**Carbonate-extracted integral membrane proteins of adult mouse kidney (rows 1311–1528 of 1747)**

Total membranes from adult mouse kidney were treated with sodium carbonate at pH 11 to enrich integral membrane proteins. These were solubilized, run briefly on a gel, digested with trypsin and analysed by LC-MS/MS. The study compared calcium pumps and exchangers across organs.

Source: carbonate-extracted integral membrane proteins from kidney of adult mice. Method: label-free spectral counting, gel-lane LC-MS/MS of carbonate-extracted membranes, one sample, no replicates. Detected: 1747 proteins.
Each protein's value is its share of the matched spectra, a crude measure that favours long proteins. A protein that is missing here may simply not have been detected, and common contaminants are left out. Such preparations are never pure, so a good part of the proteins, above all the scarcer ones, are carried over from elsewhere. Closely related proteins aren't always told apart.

Plin1 Perilipin-1 [Q8CGN5]: 0.016%, usual location: endoplasmic reticulum and lipid droplet
Palm Paralemmin-1 [Q9Z0P4]: 0.016%, usual location: cell membrane and cell projection
Gnao1 Guanine nucleotide-binding protein G(o) subunit alpha [P18872]: 0.016%, usual location: cell membrane and membrane
Elmod2 ELMO domain-containing protein 2 [Q8BGF6]: 0.016%
Hebp1 Heme-binding protein 1 [Q9R257]: 0.016%, usual location: cytoplasm
Lipa Lysosomal acid lipase/cholesteryl ester hydrolase [Q9Z0M5]: 0.016%, usual location: lysosome
Endod1 Endonuclease domain-containing 1 protein [Q8C522]: 0.016%, usual location: secreted
Fam234a Protein FAM234A [Q8C0Z1]: 0.016%, usual location: membrane
Cd9 CD9 antigen [P40240]: 0.016%, usual location: cell membrane and membrane
Pcdh1 Protocadherin 1 [F7BJK1]: 0.016%
Gusb Beta-glucuronidase [P12265]: 0.016%, usual location: lysosome and endoplasmic reticulum
Aadat Kynurenine/alpha-aminoadipate aminotransferase, mitochondrial [Q9WVM8]: 0.016%, usual location: mitochondrion
Wdr1 WD repeat-containing protein 1 [O88342]: 0.016%, usual location: cytoplasm and cytoskeleton
Slc44a2 Choline transporter-like protein 2 [Q8BY89]: 0.016%, usual location: cell membrane and mitochondrion
Septin7 Septin-7 [O55131]: 0.016%, usual location: cytoplasm and chromosome
Slc25a25 Mitochondrial adenyl nucleotide antiporter SLC25A25 [A2ASZ8]: 0.016%, usual location: mitochondrion
Plec Plectin [Q9QXS1]: 0.016%, usual location: cytoplasm and cytoskeleton
Cd63 CD63 antigen [P41731]: 0.016%, usual location: cell membrane and lysosome
Prkcd Protein kinase C delta type [P28867]: 0.016%, usual location: cytoplasm and perinuclear region
Sar1b Small COPII coat GTPase SAR1B [Q9CQC9]: 0.016%, usual location: endoplasmic reticulum and Golgi
Nme1 Nucleoside diphosphate kinase A [P15532]: 0.016%, usual location: cytoplasm and nucleus
Slc35b2 Adenosine 3'-phospho 5'-phosphosulfate transporter 1 [Q91ZN5]: 0.016%, usual location: Golgi
Micu3 Calcium uptake protein 3, mitochondrial [Q9CTY5]: 0.016%, usual location: mitochondrion
Pgam1 Phosphoglycerate mutase 1 [Q9DBJ1]: 0.016%
Prdx2 Peroxiredoxin-2 [Q61171]: 0.016%, usual location: cytoplasm
Slco3a1 Solute carrier organic anion transporter family member 3A1 [Q8R3L5]: 0.016%, usual location: basolateral cell membrane and apical cell membrane
Gpr180 Integral membrane protein GPR180 [Q8BPS4]: 0.016%, usual location: membrane
Tmppe Transmembrane protein with metallophosphoesterase domain [D3Z286]: 0.016%
Nipsnap2 Protein NipSnap homolog 2 [O55126]: 0.016%, usual location: mitochondrion and cytoplasm
Itfg1 T-cell immunomodulatory protein [Q99KW9]: 0.016%, usual location: secreted and membrane
Eci1 Enoyl-CoA delta isomerase 1, mitochondrial [P42125]: 0.016%, usual location: mitochondrion
Rps16 Small ribosomal subunit protein uS9 [P14131]: 0.016%, usual location: cytoplasm and nucleus
Slc25a40 Mitochondrial glutathione transporter SLC25A40 [Q8BGP6]: 0.016%, usual location: mitochondrion
Adpgk ADP-dependent glucokinase [Q8VDL4]: 0.016%, usual location: secreted
Ptpmt1 Phosphatidylglycerophosphatase and protein-tyrosine phosphatase 1 [Q66GT5]: 0.016%, usual location: mitochondrion
Tmem205 Transmembrane protein 205 [Q91XE8]: 0.016%, usual location: membrane
Rpl10a Large ribosomal subunit protein uL1 [P53026]: 0.016%, usual location: cytoplasm
Hsd17b8 (3R)-3-hydroxyacyl-CoA dehydrogenase [P50171]: 0.016%, usual location: mitochondrion
Slc11a2 Natural resistance-associated macrophage protein 2 [P49282]: 0.016%, usual location: Golgi and early endosome membrane
Rhoc Rho-related GTP-binding protein RhoC [Q62159]: 0.016%, usual location: cell membrane and cleavage furrow
Arpc2 Actin-related protein 2/3 complex subunit 2 [Q9CVB6]: 0.012%, usual location: cytoplasm and cytoskeleton
Pdhx Pyruvate dehydrogenase protein X component, mitochondrial [Q8BKZ9]: 0.012%, usual location: mitochondrion
Rps11 Small ribosomal subunit protein uS17 [P62281]: 0.012%, usual location: cytoplasm and nucleus
Ptpn13 Tyrosine-protein phosphatase non-receptor type 13 [Q64512]: 0.012%, usual location: cytoplasm and cytoskeleton
Fn1 Fibronectin [P11276]: 0.012%, usual location: secreted and extracellular space
Dhrs7 Dehydrogenase/reductase SDR family member 7 [Q9CXR1]: 0.012%, usual location: endoplasmic reticulum
Arvcf Splicing regulator ARVCF [P98203]: 0.012%, usual location: cell junction and adherens junction
Cap1 Adenylyl cyclase-associated protein 1 [P40124]: 0.012%, usual location: cell membrane
Pde8a High affinity cAMP-specific and IBMX-insensitive 3',5'-cyclic phosphodiesterase 8A [O88502]: 0.012%
Tm7sf3 Transmembrane 7 superfamily member 3 [Q9CRG1]: 0.012%, usual location: cell membrane
Rab4a Ras-related protein Rab-4A [P56371]: 0.012%, usual location: membrane and cytoplasm
Acot13 Acyl-coenzyme A thioesterase 13 [Q9CQR4]: 0.012%, usual location: cytoplasm and cytosol
Cnpy2 Protein canopy homolog 2 [Q9QXT0]: 0.012%, usual location: endoplasmic reticulum
Cox7a2l Cytochrome c oxidase subunit 7A2-like, mitochondrial [Q61387]: 0.012%, usual location: mitochondrion
Nucb2 Nucleobindin-2 [P81117]: 0.012%, usual location: cytoplasm and perikaryon
Q9ET72 Na/Ca exchanger: 0.012%
Fads3 Fatty acid desaturase 3 [Q9JJE7]: 0.012%, usual location: endoplasmic reticulum
H1-0 Histone H1.0 [P10922]: 0.012%, usual location: nucleus and chromosome
Hint2 Adenosine 5'-monophosphoramidase HINT2 [Q9D0S9]: 0.012%, usual location: mitochondrion
Pigg Phosphatidylinositol glycan anchor biosynthesis, class G [D3Z3Y1]: 0.012%
Sec61b Protein transport protein Sec61 subunit beta [Q9CQS8]: 0.012%, usual location: endoplasmic reticulum
Rpl26 Large ribosomal subunit protein uL24 [P61255]: 0.012%, usual location: cytoplasm
Rft1 Man(5)GlcNAc(2)-PP-dolichol translocation protein RFT1 [Q8C3B8]: 0.012%, usual location: endoplasmic reticulum
Pex26 Peroxisome assembly protein 26 [Q8BGI5]: 0.012%, usual location: peroxisome
Psen1 Presenilin-1 [P49769]: 0.012%, usual location: endoplasmic reticulum and Golgi
Mtatp6 ATP synthase F(0) complex subunit a [P00848]: 0.012%, usual location: mitochondrion
Atp2c1 Calcium-transporting ATPase type 2C member 1 [Q80XR2]: 0.012%, usual location: Golgi
Ptdss2 Phosphatidylserine synthase 2 [Q9Z1X2]: 0.012%, usual location: endoplasmic reticulum and membrane
Cckar Cholecystokinin receptor type A [O08786]: 0.012%, usual location: cell membrane
Manf Mesencephalic astrocyte-derived neurotrophic factor [Q9CXI5]: 0.012%, usual location: secreted and endoplasmic reticulum
Chmp6 Charged multivesicular body protein 6 [P0C0A3]: 0.012%, usual location: endomembrane system and endosome membrane
Lrrc19 Leucine-rich repeat-containing protein 19 [Q8BZT5]: 0.012%, usual location: membrane
Lamb2 Laminin subunit beta-2 [Q61292]: 0.012%, usual location: secreted and extracellular space
Acad8 Isobutyryl-CoA dehydrogenase, mitochondrial [Q9D7B6]: 0.012%, usual location: mitochondrion
Dhrs13 Dehydrogenase/reductase SDR family member 13 [Q5SS80]: 0.012%, usual location: secreted
G6pc3 Glucose-6-phosphatase 3 [Q6NSQ9]: 0.012%, usual location: endoplasmic reticulum
Pafah2 Platelet-activating factor acetylhydrolase 2, cytoplasmic [Q8VDG7]: 0.012%, usual location: cytoplasm and membrane
Clrn3 Clarin-3 [Q8BHH8]: 0.012%, usual location: membrane
Tmed1 Transmembrane emp24 domain-containing protein 1 [Q3V009]: 0.012%, usual location: cell membrane and endoplasmic reticulum
Rps18 Small ribosomal subunit protein uS13 [P62270]: 0.012%, usual location: cytoplasm
Tmem160 Transmembrane protein 160 [Q9D938]: 0.012%, usual location: mitochondrion
Lama5 Laminin subunit alpha-5 [Q61001]: 0.012%, usual location: secreted and extracellular space
Atp13a3 Polyamine-transporting ATPase 13A3 [Q5XF89]: 0.012%, usual location: recycling endosome membrane and early endosome membrane
Pitpnb Phosphatidylinositol transfer protein beta isoform [P53811]: 0.012%, usual location: Golgi and endoplasmic reticulum
Slc51b Organic solute transporter subunit beta [Q80WK2]: 0.012%, usual location: cell membrane
Cbr4 3-oxoacyl-[acyl-carrier-protein] reductase [Q91VT4]: 0.012%, usual location: mitochondrion
Tmem259 Membralin [Q8CIV2]: 0.012%, usual location: endoplasmic reticulum
Ier3ip1 Immediate early response 3-interacting protein 1 [Q9CR20]: 0.012%, usual location: endoplasmic reticulum
Slc25a32 Solute carrier family 25 member 32 [Q8BMG8]: 0.012%, usual location: mitochondrion
Rpl35 Large ribosomal subunit protein uL29 [Q6ZWV7]: 0.012%, usual location: cytoplasm
Ptprg Receptor-type tyrosine-protein phosphatase gamma [Q05909]: 0.012%, usual location: membrane
Cfb Complement factor B [P04186]: 0.012%, usual location: secreted and cell surface
Acot9 Acyl-coenzyme A thioesterase 9, mitochondrial [Q9R0X4]: 0.012%, usual location: mitochondrion
Gstz1 Maleylacetoacetate isomerase [Q9WVL0]: 0.012%, usual location: cytoplasm
Tubb5 Tubulin beta-5 chain [P99024]: 0.012%, usual location: cytoplasm and cytoskeleton
Cmtm4 CKLF-like MARVEL transmembrane domain-containing protein 4 [Q8CJ61]: 0.012%, usual location: membrane
Ugt1a6 UDP-glucuronosyltransferase 1A6 [Q64435]: 0.012%, usual location: microsome and endoplasmic reticulum
Pex12 Peroxisome assembly protein 12 [Q8VC48]: 0.012%, usual location: peroxisome
St14 Suppressor of tumorigenicity 14 protein homolog [P56677]: 0.012%, usual location: membrane
Ccdc127 Coiled-coil domain-containing protein 127 [Q3TC33]: 0.012%
Tmem63b Mechanosensitive cation channel TMEM63B [Q3TWI9]: 0.012%, usual location: cell membrane and endoplasmic reticulum
Pnkd Probable thioesterase PNKD [Q69ZP3]: 0.012%, usual location: cell membrane and mitochondrion
B3gat3 Galactosylgalactosylxylosylprotein 3-beta-glucuronosyltransferase 3 [P58158]: 0.012%, usual location: Golgi
Emc10 ER membrane protein complex subunit 10 [Q3TAS6]: 0.012%, usual location: secreted and endoplasmic reticulum
Rpl29 Large ribosomal subunit protein eL29 [P47915]: 0.012%, usual location: cytoplasm
Uqcr10 Cytochrome b-c1 complex subunit 9 [Q8R1I1]: 0.012%, usual location: mitochondrion
Pacc1 Proton-activated chloride channel [Q9D771]: 0.012%, usual location: cell membrane
Pex5 Peroxisomal targeting signal 1 receptor [O09012]: 0.012%, usual location: cytoplasm and cytosol
Bak1 Bcl-2 homologous antagonist/killer [O08734]: 0.012%, usual location: mitochondrion
Chchd4 Mitochondrial intermembrane space import and assembly protein 40 [Q8VEA4]: 0.012%, usual location: mitochondrion
Alg11 GDP-Man:Man(3)GlcNAc(2)-PP-Dol alpha-1,2-mannosyltransferase [Q3TZM9]: 0.012%, usual location: endoplasmic reticulum
Clptm1l Lipid scramblase CLPTM1L [Q8BXA5]: 0.012%, usual location: endoplasmic reticulum
Lypla1 Acyl-protein thioesterase 1 [P97823]: 0.012%, usual location: cytoplasm and cell membrane
Cmtm6 CKLF-like MARVEL transmembrane domain-containing protein 6 [Q9CZ69]: 0.012%, usual location: cell membrane and early endosome membrane
Fkbp2 Peptidyl-prolyl cis-trans isomerase FKBP2 [P45878]: 0.012%, usual location: endoplasmic reticulum
Plscr1 Phospholipid scramblase 1 [Q9JJ00]: 0.012%, usual location: cell membrane and nucleus
Glul Glutamine synthetase [P15105]: 0.012%, usual location: cytoplasm and cytosol
Hspe1 10 kDa heat shock protein, mitochondrial [Q64433]: 0.012%, usual location: mitochondrion
Tmem223 Transmembrane protein 223 [Q9CQE2]: 0.012%, usual location: mitochondrion
H3c2 Histone H3.2 [P84228]: 0.012%, usual location: nucleus and chromosome
Slc6a8 Sodium- and chloride-dependent creatine transporter 1 [Q8VBW1]: 0.012%, usual location: cell membrane and apical cell membrane
Endog Endonuclease G, mitochondrial [O08600]: 0.012%, usual location: mitochondrion
Napg Gamma-soluble NSF attachment protein [Q9CWZ7]: 0.012%, usual location: membrane and Golgi
Slc30a5 Proton-coupled zinc antiporter SLC30A5 [Q8R4H9]: 0.012%, usual location: Golgi and cytoplasmic vesicle
Degs1 Sphingolipid delta(4)-desaturase DES1 [O09005]: 0.012%, usual location: mitochondrion and endoplasmic reticulum
Rab27a Ras-related protein Rab-27A [Q9ERI2]: 0.012%, usual location: membrane and melanosome
Ppt1 Palmitoyl-protein thioesterase 1 [O88531]: 0.012%, usual location: lysosome and secreted
Rps15a Small ribosomal subunit protein uS8 [P62245]: 0.012%, usual location: cytoplasm and nucleus
Ccny Cyclin-Y [Q8BGU5]: 0.012%, usual location: cell membrane
Rpl23 Large ribosomal subunit protein uL14 [P62830]: 0.012%, usual location: cytoplasm
Ywhab 14-3-3 protein beta/alpha [Q9CQV8]: 0.012%, usual location: cytoplasm and melanosome
Cnnm4 Metal transporter CNNM4 [Q69ZF7]: 0.012%, usual location: cell membrane
H2-Ab1 H-2 class II histocompatibility antigen, A beta chain [P14483]: 0.012%, usual location: membrane
Lsr Lipolysis-stimulated lipoprotein receptor [Q99KG5]: 0.012%, usual location: cell membrane and cell junction
Sypl2 Synaptophysin-like protein 2 [O89104]: 0.012%, usual location: membrane
Acad12 Acyl-Coenzyme A dehydrogenase family, member 12 [D3Z7X0]: 0.012%
Vkorc1l1 Vitamin K epoxide reductase complex subunit 1-like protein 1 [Q6TEK5]: 0.012%, usual location: endoplasmic reticulum
Glb1 Beta-galactosidase [P23780]: 0.012%, usual location: lysosome
Acp2 Lysosomal acid phosphatase [P24638]: 0.012%, usual location: lysosome
B2m Beta-2-microglobulin [P01887]: 0.012%, usual location: secreted
Fcgr2 Low affinity immunoglobulin gamma Fc region receptor II [P08101]: 0.012%, usual location: cell membrane and cytoplasm
mKIAA0024 Phosphatidylserine synthase [Q6A0E5]: 0.012%
Slc31a1 High affinity copper uptake protein 1 [Q8K211]: 0.012%, usual location: cell membrane and early endosome membrane
Slc9a6 Sodium/hydrogen exchanger 6 [A1L3P4]: 0.012%, usual location: endosome membrane and recycling endosome membrane
Chmp3 Charged multivesicular body protein 3 [Q9CQ10]: 0.012%, usual location: cytoplasm and cytosol
Psmd2 26S proteasome non-ATPase regulatory subunit 2 [Q8VDM4]: 0.012%
Cct7 T-complex protein 1 subunit eta [P80313]: 0.012%, usual location: cytoplasm
Ceacam1 Cell adhesion molecule CEACAM1 [P31809]: 0.012%, usual location: cell membrane and lateral cell membrane
Tmem38b Trimeric intracellular cation channel type B [Q9DAV9]: 0.012%, usual location: endoplasmic reticulum
Tmem245 Transmembrane protein 245 [B1AZA5]: 0.012%, usual location: membrane
Reep6 Receptor expression-enhancing protein 6 [Q9JM62]: 0.012%, usual location: endoplasmic reticulum and cytoplasmic vesicle
Esd S-formylglutathione hydrolase [Q9R0P3]: 0.012%, usual location: cytoplasm and cytoplasmic vesicle
Dars1 Aspartate--tRNA ligase, cytoplasmic [Q922B2]: 0.012%, usual location: cytoplasm
Psma2 Proteasome subunit alpha type-2 [P49722]: 0.012%, usual location: cytoplasm and nucleus
Romo1 Reactive oxygen species modulator 1 [P60603]: 0.012%, usual location: mitochondrion
Crip2 Cysteine-rich protein 2 [Q9DCT8]: 0.012%
Rab11a Ras-related protein Rab-11A [P62492]: 0.012%, usual location: cell membrane and endosome membrane
Slc5a6 Sodium-dependent multivitamin transporter [Q5U4D8]: 0.012%, usual location: cell membrane and apical cell membrane
Rai14 Ankycorbin [Q9EP71]: 0.012%, usual location: cytoplasm and cytoskeleton
Ly6a Lymphocyte antigen 6A-2/6E-1 [P05533]: 0.012%, usual location: cell membrane
Scyl2 SCY1-like protein 2 [Q8CFE4]: 0.012%, usual location: cytoplasmic vesicle and clathrin-coated vesicle
Ociad2 OCIA domain-containing protein 2 [Q9D8W7]: 0.012%, usual location: endosome and mitochondrion
Pld1 Phospholipase D1 [Q9Z280]: 0.012%, usual location: cytoplasm and perinuclear region
Cd200 OX-2 membrane glycoprotein [O54901]: 0.012%, usual location: cell membrane
Got1 Aspartate aminotransferase, cytoplasmic [P05201]: 0.012%, usual location: cytoplasm
Slc13a1 Solute carrier family 13 member 1 [Q9JHI4]: 0.012%, usual location: apical cell membrane
Kap Kidney androgen-regulated protein [P61110]: 0.012%, usual location: secreted
Rpl21 Large ribosomal subunit protein eL21 [O09167]: 0.012%, usual location: cytoplasm and cytosol
Ywhaq 14-3-3 protein theta [P68254]: 0.012%, usual location: cytoplasm
Entpd4 Ectonucleoside triphosphate diphosphohydrolase 4 [Q9DBT4]: 0.012%, usual location: cytoplasmic vesicle and autophagosome membrane
Ndufaf4 NADH dehydrogenase [ubiquinone] 1 alpha subcomplex assembly factor 4 [Q9D1H6]: 0.012%, usual location: mitochondrion and membrane
Decr2 Peroxisomal 2,4-dienoyl-CoA reductase [(3E)-enoyl-CoA-producing] [Q9WV68]: 0.012%, usual location: peroxisome
Fhl1 Four and a half LIM domains protein 1 [P97447]: 0.012%, usual location: cytoplasm and nucleus
Cavin1 Caveolae-associated protein 1 [O54724]: 0.012%, usual location: membrane and caveola
Soat1 Sterol O-acyltransferase 1 [Q61263]: 0.012%, usual location: endoplasmic reticulum
Clcnka Chloride channel protein ClC-Ka [Q9WUB7]: 0.012%, usual location: basolateral cell membrane
Coq9 Ubiquinone biosynthesis protein COQ9, mitochondrial [Q8K1Z0]: 0.012%, usual location: mitochondrion
Clta Clathrin light chain A [O08585]: 0.012%, usual location: cytoplasmic vesicle membrane and membrane
Kiaa2013 Uncharacterized protein KIAA2013 [Q91X21]: 0.012%, usual location: membrane
Cyp11b1 steroid 11beta-monooxygenase [Q3UQH5]: 0.012%
Pdcd6ip Programmed cell death 6-interacting protein [Q9WU78]: 0.012%, usual location: cytoplasm and cytosol
Tapbp Tapasin [Q9R233]: 0.012%, usual location: endoplasmic reticulum
Golm2 Protein GOLM2 [Q6P2L7]: 0.012%, usual location: membrane
Acsl3 Fatty acid CoA ligase Acsl3 [Q9CZW4]: 0.012%, usual location: mitochondrion and peroxisome
Cct2 T-complex protein 1 subunit beta [P80314]: 0.012%, usual location: cytoplasm
Cadm4 Cell adhesion molecule 4 [Q8R464]: 0.012%, usual location: membrane
Ctsa Lysosomal protective protein [P16675]: 0.012%, usual location: lysosome
Atp9a Probable phospholipid-transporting ATPase IIA [O70228]: 0.012%, usual location: early endosome membrane and recycling endosome membrane
Stx16 Syntaxin-16 [Q8BVI5]: 0.012%, usual location: Golgi
Bcam Basal cell adhesion molecule [Q9R069]: 0.012%, usual location: cell membrane
Cyp4a14 Cytochrome P450 4A14 [O35728]: 0.012%, usual location: endoplasmic reticulum and microsome membrane
Rpl6 Large ribosomal subunit protein eL6 [P47911]: 0.012%, usual location: cytoplasm and cytosol
Rps9 Small ribosomal subunit protein uS4 [Q6ZWN5]: 0.012%, usual location: cytoplasm and nucleus
Cdcp1 CUB domain-containing protein 1 [Q5U462]: 0.012%, usual location: cell membrane
Tinagl1 Tubulointerstitial nephritis antigen-like [Q99JR5]: 0.012%, usual location: secreted
Psma1 Proteasome subunit alpha type-1 [Q9R1P4]: 0.012%, usual location: cytoplasm and nucleus
Lemd2 LEM domain-containing protein 2 [Q6DVA0]: 0.012%, usual location: nucleus and cytoplasm
Rps19 Small ribosomal subunit protein eS19 [Q9CZX8]: 0.012%, usual location: cytoplasm and nucleus
Tmem11 Transmembrane protein 11, mitochondrial [Q8BK08]: 0.012%, usual location: mitochondrion
Asl Argininosuccinate lyase [Q91YI0]: 0.012%
Tomm5 Mitochondrial import receptor subunit TOM5 homolog [B1AXP6]: 0.012%, usual location: mitochondrion
Atp5pf ATP synthase peripheral stalk subunit F6, mitochondrial [P97450]: 0.012%, usual location: mitochondrion
Fads1 Acyl-CoA (8-3)-desaturase [Q920L1]: 0.012%, usual location: endoplasmic reticulum and mitochondrion
Plxdc2 Plexin domain-containing protein 2 [Q9DC11]: 0.012%, usual location: membrane
Timm17b Mitochondrial import inner membrane translocase subunit Tim17-B [Q9Z0V7]: 0.012%, usual location: mitochondrion
Ubxn4 UBX domain-containing protein 4 [Q8VCH8]: 0.012%, usual location: endoplasmic reticulum and nucleus
C1qbp Complement component 1 Q subcomponent-binding protein, mitochondrial [O35658]: 0.012%, usual location: mitochondrion and nucleus
Mpdu1 Mannose-P-dolichol utilization defect 1 protein [Q9R0Q9]: 0.012%, usual location: membrane
Higd2a HIG1 domain family member 2A [Q9CQJ1]: 0.012%, usual location: mitochondrion
Acox2 Peroxisomal acyl-coenzyme A oxidase 2 [Q9QXD1]: 0.012%, usual location: peroxisome
Steap2 Metalloreductase STEAP2 [Q8BWB6]: 0.012%, usual location: cell membrane and endosome membrane
Timm8b Mitochondrial import inner membrane translocase subunit Tim8 B [P62077]: 0.0093%, usual location: mitochondrion
Kcnj1 ATP-sensitive inward rectifier potassium channel 1 [O88335]: 0.0093%, usual location: cell membrane
Pigq Phosphatidylinositol N-acetylglucosaminyltransferase subunit Q [Q9QYT7]: 0.0093%, usual location: membrane
Eif3f Eukaryotic translation initiation factor 3 subunit F [Q9DCH4]: 0.0093%, usual location: cytoplasm
Lactb2 Endoribonuclease LACTB2 [Q99KR3]: 0.0093%, usual location: mitochondrion
Rbp4 Retinol-binding protein 4 [Q00724]: 0.0093%, usual location: secreted
Tmco3 Transmembrane and coiled-coil domain-containing protein 3 [Q8BH01]: 0.0093%, usual location: membrane